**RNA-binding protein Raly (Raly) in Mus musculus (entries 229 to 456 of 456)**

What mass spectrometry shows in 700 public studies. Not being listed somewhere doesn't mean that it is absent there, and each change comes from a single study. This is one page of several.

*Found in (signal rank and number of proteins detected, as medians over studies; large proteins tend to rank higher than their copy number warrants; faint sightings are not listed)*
- RIL-175 cells; #890 of 1900 (1 study)
- cardiomyocytes; #1600 of 5800 (2 studies, 1500 to 1600)
- TtT/GF cells; #920 of 2000 (1 study)
- 3T3-L1 adipocytes; #1100 of 3000 (1 study)
- skin; #1100 of 2600 (4 studies, 740 to 1500)
- kidney tubules; #1600 of 6100 (2 studies, 1600 to 1700)
- intestinal villus; #680 of 1000 (1 study)
- primary neurons; #2000 of 9200 (1 study)
- round spermatids; #1700 of 6100 (2 studies, 1200 to 2200)
- spinal cord neural stem cells; #1600 of 5400 (1 study)
- adipose tissue; #1800 of 6500 (1 study)
- subcutaneous adipose tissue; #1700 of 6200 (2 studies, 1500 to 1900)
- muscle; #1300 of 3500 (2 studies, 1100 to 1500)
- large intestine; #1900 of 7300 (1 study)
- pericytes; #1600 of 5000 (1 study)
- stomach; #2000 of 7700 (3 studies, 970 to 2200)
- kidney; #1700 of 5700 (21 studies, middle half 1200 to 2000)
- thalamus; #2100 of 8800 (1 study)
- spleen T cells; #1300 of 3300 (1 study)
- cochlea; #890 of 1500 (1 study)
- back skin dermis; #1000 of 1900 (1 study)
- sciatic nerve; #1900 of 6400 (5 studies, 1100 to 2500)
- bone marrow-derived macrophages (Mus musculus with Mycobacterium avium); #1100 of 2100 (1 study)
- brain; #1800 of 5700 (30 studies, middle half 1300 to 2500)
- monocytic MDSCs; #1000 of 1900 (1 study)
- hippocampal neurons; #2100 of 7300 (2 studies, 1600 to 2500)
- reprogrammed hepatocytes; #1500 of 3800 (1 study)
- pulmonary artery smooth muscle cells; #1200 of 2200 (1 study)
- pancreatic islets; #1900 of 5900 (5 studies, 1200 to 3200)
- heart left ventricle; #1700 of 4600 (4 studies, 860 to 2700)
- C2C12 myoblasts; #1000 of 1700 (1 study)
- lung fibroblasts; #2100 of 7100 (1 study)
- gastrocnemius muscle; #1600 of 4000 (2 studies, 1300 to 1900)
- dentate gyrus granule cell layer; #1600 of 3700 (1 study)
- RAW264.7 cells (Mus musculus with Streptococcus suis); #1400 of 2800 (1 study)
- pancreas; #2300 of 7400 (2 studies, 2100 to 2400)
- prefrontal cortex; #2000 of 5600 (4 studies, 1300 to 2400)
- lineage-negative bone marrow cells; #1700 of 4000 (1 study)
- calvarial osteoblasts; #1800 of 4800 (1 study)
- cerebral cortex; #2000 of 5600 (12 studies, middle half 1800 to 2400)
- liver; #1900 of 5200 (72 studies, middle half 1500 to 2300)
- spinal cord; #2000 of 5300 (2 studies, 1800 to 2200)
- subcutaneous white adipose tissue; #2200 of 6100 (3 studies, 2000 to 2400)
- kidney cortex; #1200 of 1800 (1 study)
- aorta; #1800 of 4000 (4 studies, 1200 to 2400)
- granulosa cells; #1700 of 3200 (1 study)
- heart; #2000 of 4600 (17 studies, middle half 1100 to 2500)
- soleus muscle; #2100 of 4900 (4 studies, 2000 to 2400)
- brown adipose tissue; #2000 of 4700 (7 studies, 840 to 2700)
- astrocytes; #2400 of 6800 (2 studies, 1300 to 3600)
- right atrium; #2200 of 5500 (2 studies, 2000 to 2400)
- left atrium; #2200 of 5300 (2 studies, 1900 to 2400)
- superior mesenteric artery; #1500 of 2400 (1 study)
- prostate; #1700 of 3100 (2 studies)
- hippocampal CA pyramidal cell layer; #1900 of 3800 (1 study)
- C2C12 myotubes; #1900 of 3800 (3 studies, 780 to 2300)
- embryonic cerebral cortex; #2400 of 6200 (2 studies, 1500 to 3300)
- frontal cortex; #2300 of 5400 (2 studies, 1900 to 2800)
- brainstem; #2300 of 5000 (2 studies, 1900 to 2600)
- skeletal muscle; #2000 of 3700 (6 studies, 850 to 2400)
- muscle-tendon junction; #1900 of 3400 (1 study)
- epididymal white adipose tissue; #2600 of 6200 (3 studies, 1300 to 2800)
- tibialis anterior muscle; #1800 of 3000 (1 study)
- saliva; #1800 of 2700 (1 study)
- oocytes and preimplantation embryos; #1700 of 2600 (1 study)
- olfactory bulb; #2400 of 5200 (2 studies, 2100 to 2700)
- hypothalamus; #2700 of 6300 (5 studies, 2600 to 3900)
- gonadal adipose tissue; #2800 of 6400 (1 study)
- MII oocytes; #2500 of 5200 (2 studies)
- hippocampus; #2500 of 5100 (22 studies, middle half 2400 to 3000)
- left ventricle; #2500 of 4900 (3 studies, 1900 to 3100)
- striatum; #2800 of 6100 (6 studies, 2000 to 3800)
- cortico-hippocampal neurons; #2300 of 4000 (1 study)
- late 1-cell embryo; #2600 of 5200 (2 studies, 2500 to 2800)
- mixed forebrain culture; #2100 of 3300 (1 study)
- cortex; #2600 of 4200 (1 study)
- KPK cells; #2500 of 3700 (1 study)
- late 2-cell embryo; #3200 of 5200 (2 studies, 3100 to 3200)
- right ventricle; #3400 of 4900 (3 studies, 2200 to 3500)

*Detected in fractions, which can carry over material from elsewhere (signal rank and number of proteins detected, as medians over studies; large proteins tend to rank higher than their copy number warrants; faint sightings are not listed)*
- iKras PDAC cells, RNA-bound proteins (OOPS interface); #32 of 2200 (1 study)
- pluripotent stem cells, chromatin; #67 of 5600 (1 study)
- liver, nucleus; #56 of 2800 (1 study)
- brain, nucleus; #73 of 3100 (1 study)
- leptotene/zygotene spermatocytes, chromatin; #59 of 1700 (1 study)
- Neuro-2a cells, insoluble fraction; #41 of 800 (1 study)
- embryonic stem cells, acid-extracted histones; #41 of 720 (2 studies, 22 to 60)
- forebrain excitatory neurons, nucleus; #72 of 2100 (1 study)
- brain, pericentric heterochromatin; #86 of 2800 (1 study)
- embryonic fibroblasts, chromatin gradient fraction 2; #79 of 1900 (1 study)
- liver, pericentric heterochromatin; #86 of 2100 (1 study)
- embryonic stem cells, chromatin; #110 of 3400 (6 studies, 65 to 170)
- early differentiated embryonic stem cells, chromatin; #170 of 4200 (1 study)
- embryonic fibroblasts, chromatin gradient fraction 3; #90 of 990 (1 study)
- hepatic stellate cells, membranes; #190 of 3900 (1 study)
- B16-F1R2 cells, extracellular vesicles; #130 of 1500 (1 study)
- epiblast stem cells, chromatin; #210 of 4000 (1 study)
- bone marrow, membranes; #320 of 8500 (1 study)
- brain, RNA-bound proteins (XRNAX); #97 of 670 (1 study)
- retina outer nuclear layer, outer nuclear layer; #210 of 3200 (1 study)
- pachytene/diplotene/diakinesis spermatocytes, chromatin; #190 of 2000 (1 study)
- stem cells, chromatin; #280 of 4300 (1 study)
- C2C12 cells, nucleus; #380 of 5800 (1 study)
- embryonic stem cells, nucleus; #350 of 4900 (2 studies, 170 to 530)
- embryonic stem cells, nuclear extract; #310 of 3200 (2 studies, 310 to 320)
- embryonic fibroblasts, chromatin gradient fraction 4; #270 of 1900 (1 study)
- retina, membranes; #460 of 4200 (1 study)
- T-cell blasts, exosomes; #400 of 3100 (1 study)
- mesothelial cells, membranes; #560 of 6000 (1 study)
- neocortex, polysomes; #320 of 2000 (1 study)
- liver, extracellular matrix; #400 of 2800 (1 study)
- embryonic stem cells, mitotic chromosomes; #430 of 3100 (1 study)
- brain microvessels, microvascular fragments; #740 of 9100 (1 study)
- dental epithelium, nucleus; #360 of 2000 (1 study)
- small intestinal epithelial cells, membranes; #650 of 6400 (1 study)
- bone marrow-derived dendritic cells, phagosomes; #420 of 2300 (1 study)
- SCLC cells, extracellular vesicles; #470 of 2300 (1 study)
- testis, 80S ribosomes; #370 of 1300 (1 study)
- T-cell blasts, T-cell immunological synaptosomes; #610 of 3300 (1 study)
- MH-S cells, extracellular vesicles; #700 of 4300 (1 study)
- B16-F10 cells, extracellular vesicles; #420 of 1500 (1 study)
- Engelbreth-Holm-Swarm sarcoma, extracellular matrix; #470 of 1600 (1 study)
- neocortex, 80S ribosomes; #620 of 2200 (1 study)
- spleen, integral membranes; #620 of 2200 (1 study)
- heart, decellularized extracellular matrix; #680 of 2600 (1 study)
- liver, nuclear extract; #1100 of 6500 (1 study)
- liver, post-nuclear supernatant; #880 of 3800 (1 study)
- iKras PDAC cells, OOPS organic phase; #740 of 2600 (1 study)
- pancreas, soluble fraction; #920 of 4000 (1 study)
- small intestinal epithelial cells, cytosol; #1100 of 4900 (1 study)
- kidney, nuclear extract; #1300 of 7200 (1 study)
- spinal cord, insoluble fraction; #1100 of 3800 (1 study)
- bone marrow neutrophils, neutrophil extracellular traps; #1200 of 4600 (1 study)
- bone marrow, cytoplasm; #1600 of 7300 (1 study)
- heart left ventricle, soluble fraction; #1400 of 5500 (1 study)
- lung, nuclear extract; #1700 of 7400 (1 study)
- cerebral cortex, synaptoneurosomes; #2200 of 8600 (1 study)

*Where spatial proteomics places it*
- nucleus; RAW264.7 cells

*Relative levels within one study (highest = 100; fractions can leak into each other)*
- blastocyst 100, morula 14
- right atrium 100, left atrium 88, left ventricle 41, right ventricle 31
- thymus 100, spleen 98, lung 32
- blastocyst 100, morula 39, MII oocytes 29, 8-cell embryo 28, down to late 2-cell embryo 19
- microglia 100, cultured microglia 29, BV-2 cells 11
- cerebellum 100, cerebral cortex 44, hippocampus 40
- spleen 100, bone marrow 86, small intestine 49, large intestine 42, down to gonadal adipose tissue 25
- paw skin 100, dorsal root ganglion 87, sciatic nerve 35, dorsal spinal cord 29
- fractions of neural stem cells: nucleus 100, whole 10, cytosol 6
- cerebellum 100, olfactory bulb 56, frontal cortex 53, septum 48, down to striatum 39
- rod photoreceptors 100, retina 56, cone photoreceptors 45

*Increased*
- secreted proteins in concentrated culture supernatant of mouse 9091 pancreatic cancer cells | trametinib plus nintedanib (3 days) vs untreated | 5.8× (n=3)
- secreted proteins in concentrated culture supernatant of mouse 9091 pancreatic cancer cells | trametinib plus nintedanib (7 days) vs untreated | 9.3× (n=3)
- blastocysts from C57BL/6J female x PWK/PhJ male mice, cultured in vitro from 8-cell embryos vs full-grown oocytes of C57BL/6J female mice | blastocyst vs full-grown oocyte | quantified only in Blastocyst (n=2)
- bone marrow-derived macrophages from C57BL/6 mice differentiated in culture with M-CSF | PGN4.9 nanoadjuvant vs no nanoadjuvant, in IL-4-polarised macrophages | 2.9× (n=3)
- C2C12 mouse myoblast cells | Zbed6 knockout vs wild type | 1.6×
- cochleae of male BALB/c mice vs cochleae of adult male BALB/c mice | neonatal vs normal-hearing adult | quantified only in Neonate (n=3)
- mouse embryonic fibroblasts and early iPSC colonies during reprogramming with Yamanaka factors | CYLD-deficient vs wild-type, day 3 of reprogramming | 1.7× (n=3)
- mouse embryonic fibroblasts and early iPSC colonies during reprogramming with Yamanaka factors | CYLD-deficient vs wild-type, day 4 of reprogramming | 2.1× (n=3)
- epididymal visceral white adipose tissue of mice | 4 weeks high-fat diet then 4 weeks chow vs 8 weeks regular chow | 4× (n=5)
- mouse embryonic stem cell-derived gastruloids | 120 h vs 0 h | 1.5× (n=3)
- kidney of adult mice | unilateral ureteral obstruction vs sham operation | 4.6× (n=5)
- whole lenses of postnatal day 1 C57BL/6J mice | K6W-Ub transgenic vs wild type, at postnatal day 1 | 1.3× (n=3)
- liver of C57BL/6N-background mice | Apc/Smad4 intestinal cancer cachexia vs wild-type littermates, females | 1.4× (n=2)
- liver of C57BL/6N-background mice | Apc/Smad4 intestinal cancer cachexia vs wild-type littermates, males | 1.4× (n=2)
- mouse embryonic fibroblast (MEF) cells | osmotic stress (sucrose 450 mosm/L, 24 h) vs control medium, both mock transfected | 1.5× (n=5)
- primary hepatocytes isolated from liver of adult male C57BL/6NTac mice and 2D-cultured vs liver of adult male C57BL/6NTac mice | 24 h 2D culture of primary hepatocytes vs whole liver | 1.6× (n=8)
- right ventricle of mice | Pkp2 conditional knockout vs control | 1.9× (n=5)
- testis of six-week-old male C57 mice | NHWD870 (4 mg/kg, 3 weeks) vs untreated | 1.3× (n=3)

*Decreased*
- membrane fraction of bone marrow cells from INR leukemic mice co-cultured with bone marrow endothelial cells | Compound 27 Elovl1 inhibitor (7 days) vs vehicle | 1.8× (n=3)
- brain of C57BL/6J mice | 4 weeks vs 1 week of age | 1.5× (n=9)
- conditioned serum-free medium of differentiated C2C12 myotubes | insulin (10 nM, 6 h) vs untreated | 1.7× (n=5)
- primary CD4+ T cells from mice transduced with an empty vector | CD3/CD28 activation for 48 h vs non-stimulated, empty vector | 1.8× (n=4)
- CD8+ T cells from wild-type mice | CD3/CD28 stimulation for 48 h vs not stimulated, Foxk1 knockout | 2× (n=4)
- cultured early preimplantation embryos of mice | cycloheximide (9 h) vs untreated (9 h) | 3.5× (n=2)
- cultured early preimplantation embryos of mice | cycloheximide (12 h) vs untreated (12 h) | 4.7× (n=2)
- mouse EPP2 pancreatic cancer cells with doxycycline-induced Cas9 | Ctu1 knockout vs control, both with 50 nM rapamycin | 1.7× (n=5)
- mouse EPP2 pancreatic cancer cells with doxycycline-induced Cas9 | Elp3 knockout vs control, both with 50 nM rapamycin | 1.7× (n=5)
- mouse EPP2 pancreatic cancer cells with doxycycline-induced Cas9 | 50 nM rapamycin (40 h) vs DMSO in Ctu1 knockout cells | 2× (n=5)
- mouse EPP2 pancreatic cancer cells with doxycycline-induced Cas9 | 50 nM rapamycin (40 h) vs DMSO in Elp3 knockout cells | 1.7× (n=5)
- mini-gut organoids grown from mouse Lgr5+ intestinal stem cells in Matrigel | differentiated enterocyte-like state (Wnt inhibition with IWP-2) vs crypt-like state (Wnt stimulation with CHIR99021) | 2× (n=3)
- mini-gut organoids grown in Matrigel from mouse Lgr5+ intestinal stem cells | differentiated (Wnt inhibition, IWP-2) vs crypt-like (Wnt stimulation, CHIR99021) | 1.9× (n=3)
- J774.2 mouse macrophage cells | Mycobacterium tuberculosis infection (MOI 5, 24 h) vs uninfected | 1.7× (n=3)
- kidney of C57BL/6J mice | 4 weeks vs 1 week of age | 2.1× (n=10)
- Slc33a1 knockout KPK mouse lung cancer cells | Slc33a1 knockout with empty vector vs Slc33a1 cDNA add-back | 1.4× (n=3)
- whole lenses of postnatal day 1 C57BL/6J mice vs whole lenses of embryonic day 15.5 C57BL/6J mice | postnatal day 1 vs embryonic day 15.5, wild type | 1.3× (n=3)
- liver of C57BL/6J mice | 4 weeks vs 1 week of age | 1.6× (n=10)
- lung tissue of adult male ICR mice | LPS-induced acute lung injury vs saline control | 2.2× (n=3)
- cultured primary mouse mast cells | IgE and IL-4 vs untreated | 1.5× (n=4)
- mouse MH22a hepatoma cells | tirapazamine-resistant subline (kept in 5 µM tirapazamine) vs parental line | 1.4× (n=3)
- mouse NIH-3T3 fibroblasts | valinomycin vs vehicle | 1.5× (n=3)
- mouse NIH-3T3 fibroblasts | valinomycin with oleic acid vs valinomycin alone | quantified only in Valinomycin (n=3)
- oocytes isolated from mouse ovaries | postnatal day 15 vs day 10 | 4× (n=6)
- retinas of young adult C57BL/6J mice raised in the dark until P28 then in cyclic light | rd10 retinal degeneration vs wild type | 1.6× (n=6)

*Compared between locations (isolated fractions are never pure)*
- Mus musculus | brain capillary fraction vs whole brain lysate | 1.8× higher (n=4)
- Mus musculus | isolated brain endothelial cells vs full brain tissue | 7.3× higher (n=4)
- Mus musculus | cerebellum vs frontal cortex | 1.6× higher (n=8)
- Mus musculus | secretory progenitors and deep crypt secretory cells vs stem cells | 1.5× lower (n=3)
- Mus musculus | dorsal spinal cord vs dorsal root ganglia | 2.9× lower (n=6)
- fractions of E14 mouse embryonic stem cells | nuclear extract vs cytosolic fraction | 4.2× higher (n=2)
- Mus musculus | hippocampus vs cerebral cortex | 1.6× lower (n=16)
- Mus musculus | kidney vs brain | 1.3× higher (n=2)
- Mus musculus | abscess vs cortex, 4 days post infection | 2.5× higher (n=3)
- heart tissue of mice | left atrium vs left ventricle | 2.2× higher (n=3)
- Mus musculus | lung vs kidney | quantified only in lung (n=3)
- Mus musculus nuclear extract | lung vs liver, ZT7 | 1.8× lower (n=3)
- mouse neural stem cells | nucleus vs whole cell input | 9.8× higher (n=4)
- mouse neural stem cells | nucleus vs cytosol | 16× higher (n=4)
- Mus musculus | pDC vs cDC1 | 1.8× lower (n=4)
- Mus musculus | outer nuclear layer vs photoreceptor segments, in control mice | 10× higher (n=6)
- heart tissue of mice | right atrium vs right ventricle | 3.2× higher (n=3)
- Mus musculus T-cell blasts | TIS vs parental cell lysate | 3.1× lower (n=3)
- Mus musculus T-cell blasts | exosomes vs parental cell lysate | 6.5× lower (n=3)
- soleus muscle of mice, dissected into parts | tendon vs central muscle | 2.7× higher (n=4)
- soleus muscle of mice, dissected into parts | tendon vs muscle-tendon junction | 2× higher (n=4)

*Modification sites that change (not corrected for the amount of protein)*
- S135 phosphorylation (Q64012): quiescent primary lung fibroblasts from mice, grown to confluence in culture | 32 °C vs 37 °C, both in 350 mOsm/l medium | 1.4× higher (n=2)
- S177 phosphorylation (Q64012): mouse Ba/F3 pro-B cells expressing JAK2 | JAK2 V617F vs wild-type JAK2, both untreated | 3.4× lower (n=4)
- S177 phosphorylation (Q64012): mouse Ba/F3 pro-B cells expressing JAK2 V617F | Ybx1 shRNA knockdown vs non-targeting shRNA | 1.9× higher (n=4)
- S177 phosphorylation (Q64012): mouse Ba/F3 cells expressing FLT3-ITD with the insertion in the juxtamembrane domain | quizartinib (24 h) vs untreated | 3.4× higher (n=4)
- S2 phosphorylation (Q64012): mouse embryonic stem cells grown in SILAC medium | etoposide (0.5 µM, 4 h) vs untreated | 2.6× lower (n=2)
- S270 phosphorylation (Q64012): quiescent primary lung fibroblasts from mice, grown to confluence in culture | 450 mOsm/l medium vs 350 mOsm/l control, both at 37 °C | 1.5× higher (n=2)
- S270 phosphorylation (Q64012): quiescent primary lung fibroblasts from mice, grown to confluence in culture | 32 °C vs 37 °C, both in 350 mOsm/l medium | 1.8× lower (n=2)
- S270 phosphorylation (Q64012): striatum of mice | low dose SKF vs vehicle | 13× lower (n=4)
- S301 phosphorylation (Q64012): quiescent primary lung fibroblasts from mice, grown to confluence in culture | 32 °C vs 37 °C, both in 350 mOsm/l medium | 2.1× higher (n=2)
- T268 phosphorylation (Q64012): mouse 3T3-L1 adipocytes differentiated in culture | dexamethasone vs untreated, both insulin-stimulated | 1.9× lower (n=4)
- T268 phosphorylation (Q64012): mouse 3T3-L1 adipocytes differentiated in culture | dexamethasone vs untreated, both unstimulated | 1.9× lower (n=4)
- T268 phosphorylation (Q64012): mouse Ba/F3 pro-B cells expressing JAK2 | ruxolitinib and EPO vs EPO alone, wild-type JAK2 | 2.2× higher (n=4)
- T268 phosphorylation (Q64012): striatum of mice | low dose SKF vs vehicle | quantified only in vehicle (n=4)
- T274 phosphorylation (Q64012): striatum of mice | low dose SKF vs vehicle | 5.2× lower (n=4)
- T304 phosphorylation (Q64012): quiescent primary lung fibroblasts from mice, grown to confluence in culture | 32 °C vs 37 °C, both in 350 mOsm/l medium | 1.9× higher (n=2)
- Y57 phosphotyrosine (Q64012): mouse NMuMG mammary epithelial cells stably expressing the indicated construct | Fgfr2 lacking exon 18 vs full-length Fgfr2 | 1.5× higher (n=3)